# Uncharacterized protein (PF3D7_1319000), Plasmodium falciparum

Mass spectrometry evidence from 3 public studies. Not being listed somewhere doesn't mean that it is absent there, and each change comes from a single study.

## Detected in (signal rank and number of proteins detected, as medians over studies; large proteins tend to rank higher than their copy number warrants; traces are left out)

• cultured cells [no. 940 of 4100 (1 study)]
• stage V gametocytes [no. 1500 of 2300 (1 study)]
• gametocytes [no. 2200 of 4300 (1 study)]

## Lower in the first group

• GD1 knockout vs wild type, day 3, in Plasmodium falciparum gametocytes in cultured human red blood cells: 3.1x (n=5)
• GD1 knockout vs wild type, day 5, in Plasmodium falciparum gametocytes in cultured human red blood cells: 4.3x (n=5)

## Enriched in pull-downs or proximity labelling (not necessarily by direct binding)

• SPM3-BirA*-GFP pull-down vs parental control pull-down, in streptavidin pull-downs from Plasmodium falciparum 3D7-iGP stage III gametocytes grown in human erythrocytes: 2.8x (n=3)